# Mus musculus Rps6ka6, Ribosomal protein S6 kinase alpha-6

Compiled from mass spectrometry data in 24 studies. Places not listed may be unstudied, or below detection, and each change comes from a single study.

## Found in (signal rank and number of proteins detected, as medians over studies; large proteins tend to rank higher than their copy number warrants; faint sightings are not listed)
* colon (Mus musculus with Citrobacter rodentium): #1100 of 4700 (1 study)
* cerebral microvessels: #1600 of 2300 (1 study)
* spermatocytes: #3100 of 7000 (1 study)
* late 1-cell embryo: #2900 of 5200 (2 studies, 2700 to 3200)
* late 2-cell embryo: #2900 of 5200 (2 studies, 2700 to 3200)
* oocytes: #2500 of 3700 (1 study)
* primary neurons: #4200 of 9200 (1 study)
* embryonic stem cells: #3700 of 7200 (3 studies, 1800 to 3800)
* MII oocytes: #3300 of 5200 (2 studies, 3000 to 3500)
* testis: #4500 of 7900 (2 studies, 1900 to 7100)
* striatum: #4400 of 7200 (2 studies, 4300 to 4600)
* MIN6 cells: #5400 of 8300 (1 study)

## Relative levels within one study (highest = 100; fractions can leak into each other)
* fractions of neural stem cells: cytosol 100, whole 67, nucleus 47

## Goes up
* mouse embryonic stem cells (E14TG2a) differentiated towards epiblast-like cells; 24 h of epiblast-like cell induction vs untreated: 5.9x (n=4)
* mouse embryonic stem cells (E14TG2a) differentiated towards epiblast-like cells; 48 h of epiblast-like cell induction vs untreated: 12x (n=4)
* mouse embryonic stem cells (E14TG2a) differentiated towards epiblast-like cells; 72 h of epiblast-like cell induction vs untreated: 12x (n=4)
* mouse E14Tg2a embryonic stem cells; epiblast-like stem cells (72 h) vs 2iL ground state: quantified only in EpiLSC (n=3)
* mouse E14Tg2a embryonic stem cells; 2iL to serum/LIF for 3 days vs 2iL: quantified only in SL day 3 (n=3)
* mouse E14Tg2a embryonic stem cells; 2iL to serum/LIF for 7 days vs 2iL: quantified only in SL day 7 (n=3)
* epiblast-like cells differentiated for 48 h from mouse J1 embryonic stem cells vs naive mouse J1 embryonic stem cells cultured in 2i/LIF; epiblast-like cells (48 h differentiation) vs naive embryonic stem cells, both wild type: 4x (n=3)
* mouse embryonic stem cell-derived gastruloids; 48 h vs 0 h: quantified only in 48 h (n=3)
* mouse embryonic stem cell-derived gastruloids; 72 h vs 0 h: quantified only in 72 h (n=3)
* oocytes isolated from mouse ovaries; postnatal day 15 vs day 10: 4.6x (n=6)
* back skin of adult mice; cligosiban vs vehicle gel, both with imiquimod: 1.9x (n=6)
* sorted male germ cells from mouse testis; zygotene vs leptotene spermatocytes: 2.3x (n=3)

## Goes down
* mouse EPP2 pancreatic cancer cells with doxycycline-induced Cas9; Elp3 knockout vs control, both with 50 nM rapamycin: 1.5x (n=5)
* mouse EPP2 pancreatic cancer cells with doxycycline-induced Cas9; 50 nM rapamycin (40 h) vs DMSO in Ctu1 knockout cells: 1.8x (n=5)
* mouse EPP2 pancreatic cancer cells with doxycycline-induced Cas9; 50 nM rapamycin (40 h) vs DMSO in Elp3 knockout cells: 1.7x (n=5)
* sorted male germ cells from mouse testis; early pachytene vs zygotene spermatocytes: 7.5x (n=3)
* testes of adult mice; Mov10l1 conditional knockout vs littermate control: 2.9x (n=5)

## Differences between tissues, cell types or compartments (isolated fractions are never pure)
* mouse neural stem cells; nucleus vs cytosol: 1.9x lower (n=4)

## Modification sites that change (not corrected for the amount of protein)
* S372 and/or S378 phosphorylation (Q9UK32): Erk1-knockout, Erk2-null mouse embryonic stem cells expressing analogue-sensitive Erk2 Q103A and inducible cRAF-ErT2; 4OHT induction of cRAF-ErT2 (2 h) vs non-induced, both with DMSO: 3.6x higher (n=3)
* S392 phosphorylation (Q7TPS0): mouse embryonic stem cells (E14TG2a) differentiated towards epiblast-like cells; 30 min of epiblast-like cell induction vs untreated: 5x higher (n=4)
* S392 phosphorylation (Q7TPS0): mouse embryonic stem cells (E14TG2a) differentiated towards epiblast-like cells; 1 h of epiblast-like cell induction vs untreated: 6.1x higher (n=4)
* S392 phosphorylation (Q7TPS0): mouse embryonic stem cells (E14TG2a) differentiated towards epiblast-like cells; 24 h of epiblast-like cell induction vs untreated: 4.7x higher (n=4)
* S392 phosphorylation (Q7TPS0): mouse embryonic stem cells (E14TG2a) differentiated towards epiblast-like cells; 72 h of epiblast-like cell induction vs untreated: 6.1x higher (n=4)
* S394 phosphorylation (Q9UK32): Erk1-knockout, Erk2-null mouse embryonic stem cells expressing analogue-sensitive Erk2 Q103A and inducible cRAF-ErT2; 4OHT induction of cRAF-ErT2 (2 h) vs non-induced, both with DMSO: 3.7x higher (n=3)
* S488 phosphorylation (UID96776): mouse IB10 embryonic stem cells; 1 Gy X-rays vs unirradiated, 5 min after irradiation: 2x lower (n=6)
* S488 phosphorylation (UID96776): mouse IB10 embryonic stem cells; 0.1 Gy X-rays vs unirradiated, 0.5 h after irradiation: 2.9x lower (n=6)
* S488 phosphorylation (UID96776): mouse IB10 embryonic stem cells; 1 Gy X-rays vs unirradiated, 0.5 h after irradiation: 1.8x lower (n=6)
* S488 phosphorylation (UID96776): Xrcc5 (Ku80) knockout mouse IB10 embryonic stem cells; 1 Gy X-rays vs unirradiated, 0.5 h after irradiation, in Xrcc5 (Ku80) knockout cells: 2.2x higher (n=4)
* T388 phosphorylation (Q7TPS0): mouse embryonic stem cells (E14TG2a) differentiated towards epiblast-like cells; 30 min of epiblast-like cell induction vs untreated: quantified only in 30 min (n=4)
* T388 phosphorylation (Q7TPS0): mouse embryonic stem cells (E14TG2a) differentiated towards epiblast-like cells; 72 h of epiblast-like cell induction vs untreated: quantified only in 72 h (n=4)